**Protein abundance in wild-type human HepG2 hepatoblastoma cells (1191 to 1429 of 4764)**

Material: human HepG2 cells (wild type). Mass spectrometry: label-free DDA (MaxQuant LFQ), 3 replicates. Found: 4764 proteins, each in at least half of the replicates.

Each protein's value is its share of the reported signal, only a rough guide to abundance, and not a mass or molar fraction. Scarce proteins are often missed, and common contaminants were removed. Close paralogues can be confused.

rank	gene name	protein	share (ppm)
1191	KIF5B	Kinesin-1 heavy chain	170
1192	GNE	Bifunctional UDP-N-acetylglucosamine 2-epimerase/N-acetylmannosamine kinase	170
1193	CD9	CD9 antigen	170
1194	PRPF6	Pre-mRNA-processing factor 6	170
1195	GLO1	Lactoylglutathione lyase	170
1196	PELP1	Proline-, glutamic acid- and leucine-rich protein 1	170
1197	TRAM1	Translocating chain-associated membrane protein 1	170
1198	RPS27L	Ribosomal protein eS27-like	170
1199	MYO6	Unconventional myosin-VI	170
1200	LSM5	U6 snRNA-associated Sm-like protein LSm5	170
1201	DDX18	ATP-dependent RNA helicase DDX18	170
1202	RBM12	RNA-binding protein 12	170
1203	QRICH1	Transcriptional regulator QRICH1	170
1204	SLC30A1	Proton-coupled zinc antiporter SLC30A1	170
1205	NDUFA13	NADH dehydrogenase [ubiquinone] 1 alpha subcomplex subunit 13	170
1206	ANXA7	Annexin A7	170
1207	SMS	Spermine synthase	170
1208	EXOSC3	Exosome complex component RRP40	170
1209	GLRX	Glutaredoxin-1	170
1210	GNG5	Guanine nucleotide-binding protein G(I)/G(S)/G(O) subunit gamma-5	170
1211	TIAL1	Nucleolysin TIAR	170
1212	NDUFV2	NADH dehydrogenase [ubiquinone] flavoprotein 2, mitochondrial	170
1213	MTDH	Protein LYRIC	170
1214	CAPN2	Calpain-2 catalytic subunit	170
1215	QKI	KH domain-containing RNA-binding protein QKI	170
1216	NIFK	MKI67 FHA domain-interacting nucleolar phosphoprotein	170
1217	HLA-C	HLA class I histocompatibility antigen, C alpha chain	170
1218	PSMD12	26S proteasome non-ATPase regulatory subunit 12	170
1219	DNPH1	5-hydroxymethyl-dUMP N-hydrolase	170
1220	OCIAD1	OCIA domain-containing protein 1	170
1221	NDUFS8	NADH dehydrogenase [ubiquinone] iron-sulfur protein 8, mitochondrial	170
1222	ABCD3	ATP-binding cassette sub-family D member 3	170
1223	CSDE1	Cold shock domain-containing protein E1	170
1224	EXOSC5	Exosome complex component RRP46	170
1225	PSMD3	26S proteasome non-ATPase regulatory subunit 3	170
1226	UBE2M	NEDD8-conjugating enzyme Ubc12	170
1227	RNPS1	RNA-binding protein with serine-rich domain 1	170
1228	CAPZA2	F-actin-capping protein subunit alpha-2	170
1229	ACADM	Medium-chain specific acyl-CoA dehydrogenase, mitochondrial	170
1230	ADSL	Adenylosuccinate lyase	170
1231	VAPB	Vesicle-associated membrane protein-associated protein B/C	170
1232	CD99	CD99 antigen	170
1233	SYNE2	Nesprin-2	170
1234	ZC3H11A	Zinc finger CCCH domain-containing protein 11A	170
1235	MGST3	Glutathione S-transferase 3, mitochondrial	170
1236	ETHE1	Persulfide dioxygenase ETHE1, mitochondrial	170
1237	CYP51A1	Lanosterol 14-alpha demethylase	170
1238	SMARCC1	SWI/SNF complex subunit SMARCC1	170
1239	MYO1C	Unconventional myosin-Ic	170
1240	EPHX1	Epoxide hydrolase 1	170
1241	CSNK2A2	Casein kinase II subunit alpha'	170
1242	FKBP5	Peptidyl-prolyl cis-trans isomerase FKBP5	160
1243	STAU2	Double-stranded RNA-binding protein Staufen homolog 2	160
1244	FAM98B	Protein FAM98B	160
1245	COPS7A	COP9 signalosome complex subunit 7a	160
1246	DDX42	ATP-dependent RNA helicase DDX42	160
1247	GOLIM4	Golgi integral membrane protein 4	160
1248	LBR	Delta(14)-sterol reductase LBR	160
1249	PFDN5	Prefoldin subunit 5	160
1250	HK2	Hexokinase-2	160
1251	HCCS	Holocytochrome c-type synthase	160
1252	HARS1	Histidine--tRNA ligase, cytoplasmic	160
1253	PRPS2	Ribose-phosphate pyrophosphokinase 2	160
1254	SRRM1	Serine/arginine repetitive matrix protein 1	160
1255	MBNL1	Muscleblind-like protein 1	160
1256	RPS6KA1	Ribosomal protein S6 kinase alpha-1	160
1257	MBOAT7	Membrane-bound acylglycerophosphatidylinositol O-acyltransferase MBOAT7	160
1258	CCDC137	Coiled-coil domain-containing protein 137	160
1259	PYCR1	Pyrroline-5-carboxylate reductase 1, mitochondrial	160
1260	SRPRA	Signal recognition particle receptor subunit alpha	160
1261	P4HA1	Prolyl 4-hydroxylase subunit alpha-1	160
1262	RPF2	Ribosome production factor 2 homolog	160
1263	ERLIN2	Erlin-2	160
1264	DCTN2	Dynactin subunit 2	160
1265	FLOT1	Flotillin-1	160
1266	DAG1	Dystroglycan 1	160
1267	STX5	Syntaxin-5	160
1268	TOMM20	Mitochondrial import receptor subunit TOM20 homolog	160
1269	PLOD3	Multifunctional procollagen lysine hydroxylase and glycosyltransferase LH3	160
1270	NHERF1	Na(+)/H(+) exchange regulatory cofactor NHE-RF1	160
1271	NIP7	60S ribosome subunit biogenesis protein NIP7 homolog	160
1272	SQOR	Sulfide:quinone oxidoreductase, mitochondrial	160
1273	PSMD5	26S proteasome non-ATPase regulatory subunit 5	160
1274	GRWD1	Glutamate-rich WD repeat-containing protein 1	160
1275	MLKL	Mixed lineage kinase domain-like protein	160
1276	XAB2	Pre-mRNA-splicing factor SYF1	160
1277	MARCKSL1	MARCKS-related protein	160
1278	ADH5	Alcohol dehydrogenase class-3	160
1279	USP7	Ubiquitin carboxyl-terminal hydrolase 7	160
1280	UCK2	Uridine-cytidine kinase 2	160
1281	CEBPZ	CCAAT/enhancer-binding protein zeta	160
1282	VASP	Vasodilator-stimulated phosphoprotein	160
1283	FAM98A	Protein FAM98A	160
1284	ZC3H15	Zinc finger CCCH domain-containing protein 15	160
1285	CHERP	Calcium homeostasis endoplasmic reticulum protein	160
1286	NRAS	GTPase NRas	160
1287	SRPK1	SRSF protein kinase 1	160
1288	PPL	Periplakin	160
1289	RCN2	Reticulocalbin-2	160
1290	SNRNP40	U5 small nuclear ribonucleoprotein 40 kDa protein	160
1291	SEC16A	Protein transport protein Sec16A	160
1292	CTBP2	C-terminal-binding protein 2	160
1293	HDHD5	Haloacid dehalogenase-like hydrolase domain-containing 5	160
1294	COPS6	COP9 signalosome complex subunit 6	160
1295	ADK	Adenosine kinase	160
1296	CDH2	Cadherin-2	160
1297	POLR2B	DNA-directed RNA polymerase II subunit RPB2	160
1298	ATP6V1A	V-type proton ATPase catalytic subunit A	160
1299	NAPA	Alpha-soluble NSF attachment protein	160
1300	STT3B	Dolichyl-diphosphooligosaccharide--protein glycosyltransferase subunit STT3B	160
1301	ESF1	ESF1 homolog	160
1302	DNM1L	Dynamin-1-like protein	160
1303	MRPL43	Large ribosomal subunit protein mL43	160
1304	OSBPL1A	Oxysterol-binding protein-related protein 1	160
1305	UBXN1	UBX domain-containing protein 1	160
1306	RRM2	Ribonucleoside-diphosphate reductase subunit M2	160
1307	POFUT1	GDP-fucose protein O-fucosyltransferase 1	150
1308	MPST	3-mercaptopyruvate sulfurtransferase	150
1309	EHD1	EH domain-containing protein 1	150
1310	PTGR1	Prostaglandin reductase 1	150
1311	TUBB2A/TUBB2B	Tubulin beta-2A chain	150
1312	TBL1XR1	F-box-like/WD repeat-containing protein TBL1XR1	150
1313	RDH11	Retinol dehydrogenase 11	150
1314	ILVBL	2-hydroxyacyl-CoA lyase 2	150
1315	IGF2BP3	Insulin-like growth factor 2 mRNA-binding protein 3	150
1316	PYGB	Glycogen phosphorylase, brain form	150
1317	UBXN7	UBX domain-containing protein 7	150
1318	PAF1	RNA polymerase II-associated factor 1 homolog	150
1319	RALA	Ras-related protein Ral-A	150
1320	NOMO2/NOMO3	BOS complex subunit NOMO2	150
1321	PPP5C	Serine/threonine-protein phosphatase 5	150
1322	ACOT9	Acyl-coenzyme A thioesterase 9, mitochondrial	150
1323	SORD	Sorbitol dehydrogenase	150
1324	SAE1	SUMO-activating enzyme subunit 1	150
1325	VBP1	Prefoldin subunit 3	150
1326	SH3BGRL3	SH3 domain-binding glutamic acid-rich-like protein 3	150
1327	LSM12	Protein LSM12	150
1328	UFD1	Ubiquitin recognition factor in ER-associated degradation protein 1	150
1329	CYBA	Cytochrome b-245 light chain	150
1330	DNAJC7	DnaJ homolog subfamily C member 7	150
1331	LSM4	U6 snRNA-associated Sm-like protein LSm4	150
1332	ARK2N	Protein ARK2N	150
1333	EFHD2	EF-hand domain-containing protein D2	150
1334	UBR5	E3 ubiquitin-protein ligase UBR5	150
1335	LRRC47	Leucine-rich repeat-containing protein 47	150
1336	POLE3	DNA polymerase epsilon subunit 3	150
1337	DYNC1I2	Cytoplasmic dynein 1 intermediate chain 2	150
1338	PSMD4	26S proteasome non-ATPase regulatory subunit 4	150
1339	COA6	Cytochrome c oxidase assembly factor 6 homolog	150
1340	NDUFC2/NDUFC2-KCTD14	NADH dehydrogenase [ubiquinone] 1 subunit C2	150
1341	RO60	RNA-binding protein RO60	150
1342	LUC7L3	Luc7-like protein 3	150
1343	SAFB2	Scaffold attachment factor B2	150
1344	DYNLRB1/DYNLRB2	Dynein light chain roadblock-type 1	150
1345	AGK	Acylglycerol kinase, mitochondrial	150
1346	VTA1	Vacuolar protein sorting-associated protein VTA1 homolog	150
1347	UBQLN2	Ubiquilin-2	150
1348	TOR1AIP1	Torsin-1A-interacting protein 1	150
1349	CNDP2	Cytosolic non-specific dipeptidase	150
1350	USP39	Ubiquitin carboxyl-terminal hydrolase 39	150
1351	HSD17B12	Very-long-chain 3-oxoacyl-CoA reductase	150
1352	TMEM33	Transmembrane protein 33	150
1353	SFXN3	Sideroflexin-3	150
1354	CELF1	CUGBP Elav-like family member 1	150
1355	PCNP	PEST proteolytic signal-containing nuclear protein	150
1356	PSMD8	26S proteasome non-ATPase regulatory subunit 8	150
1357	SF3B4	Splicing factor 3B subunit 4	150
1358	PES1	Pescadillo homolog	150
1359	NEDD8	Ubiquitin-like protein NEDD8	150
1360	HMGCS1	Hydroxymethylglutaryl-CoA synthase, cytoplasmic	150
1361	ZNRD2	Protein ZNRD2	150
1362	DNAJB11	DnaJ homolog subfamily B member 11	150
1363	MAT2B	Methionine adenosyltransferase 2 subunit beta	150
1364	RABL3	Rab-like protein 3	150
1365	PPT1	Palmitoyl-protein thioesterase 1	150
1366	ALCAM	CD166 antigen	150
1367	TBCD	Tubulin-specific chaperone D	150
1368	HINT2	Adenosine 5'-monophosphoramidase HINT2	150
1369	B4GALT1	Beta-1,4-galactosyltransferase 1	150
1370	PPID	Peptidyl-prolyl cis-trans isomerase D	150
1371	PAFAH1B1	Platelet-activating factor acetylhydrolase IB subunit beta	150
1372	RPA2	Replication protein A 32 kDa subunit	150
1373	TMEM41B	Transmembrane protein 41B	150
1374	TYMS	Thymidylate synthase	150
1375	LSM2	U6 snRNA-associated Sm-like protein LSm2	150
1376	SIGMAR1	Sigma non-opioid intracellular receptor 1	150
1377	PICALM	Phosphatidylinositol-binding clathrin assembly protein	150
1378	BCAT2	Branched-chain-amino-acid aminotransferase, mitochondrial	150
1379	RPA1	Replication protein A 70 kDa DNA-binding subunit	150
1380	ATXN10	Ataxin-10	150
1381	ALDH1B1	Aldehyde dehydrogenase X, mitochondrial	140
1382	RAD54B	DNA repair and recombination protein RAD54B	140
1383	NOC2L	Nucleolar complex protein 2 homolog	140
1384	DHX30	ATP-dependent RNA helicase DHX30	140
1385	ZNHIT2	Zinc finger HIT domain-containing protein 2	140
1386	NPTN	Neuroplastin	140
1387	UBE2K	Ubiquitin-conjugating enzyme E2 K	140
1388	SRSF9	Serine/arginine-rich splicing factor 9	140
1389	DSP	Desmoplakin	140
1390	GET3	ATPase GET3	140
1391	MRPS34	Small ribosomal subunit protein mS34	140
1392	HEXB	Beta-hexosaminidase subunit beta	140
1393	CMPK1	UMP-CMP kinase	140
1394	MKI67	Proliferation marker protein Ki-67	140
1395	MRI1	Methylthioribose-1-phosphate isomerase	140
1396	PDCD10	Programmed cell death protein 10	140
1397	CCDC47	PAT complex subunit CCDC47	140
1398	LMO7	LIM domain only protein 7	140
1399	MTHFD2	Bifunctional methylenetetrahydrofolate dehydrogenase/cyclohydrolase, mitochondrial	140
1400	TK1	Thymidine kinase, cytosolic	140
1401	CHMP5	Charged multivesicular body protein 5	140
1402	TDP2	Tyrosyl-DNA phosphodiesterase 2	140
1403	XPO5	Exportin-5	140
1404	SMARCA5	SWI/SNF-related matrix-associated actin-dependent regulator of chromatin subfamily A member 5	140
1405	TMEM165	Putative divalent cation/proton antiporter TMEM165	140
1406	SPCS3	Signal peptidase complex subunit 3	140
1407	FXR1	RNA-binding protein FXR1	140
1408	CAPG	Macrophage-capping protein	140
1409	MRPL37	Large ribosomal subunit protein mL37	140
1410	BLMH	Bleomycin hydrolase	140
1411	SPCS2	Signal peptidase complex subunit 2	140
1412	SPR	Sepiapterin reductase	140
1413	GON4L	GON-4-like protein	140
1414	NCAPD2	Condensin complex subunit 1	140
1415	CUL2	Cullin-2	140
1416	GRHPR	Glyoxylate reductase/hydroxypyruvate reductase	140
1417	PRKAR2A	cAMP-dependent protein kinase type II-alpha regulatory subunit	140
1418	KPNA3	Importin subunit alpha-4	140
1419	IDI1	Isopentenyl-diphosphate Delta-isomerase 1	140
1420	GFM1	Elongation factor G, mitochondrial	140
1421	NSFL1C	NSFL1 cofactor p47	140
1422	CDV3	Protein CDV3 homolog	140
1423	NCBP1	Nuclear cap-binding protein subunit 1	140
1424	NUP35	Nucleoporin NUP35	140
1425	RRS1	Ribosome biogenesis regulatory protein homolog	140
1426	LYPLA1	Acyl-protein thioesterase 1	140
1427	DPM1	Dolichol-phosphate mannosyltransferase subunit 1	140
1428	MTREX	Exosome RNA helicase MTR4	140
1429	ADRM1	Proteasomal ubiquitin receptor ADRM1	140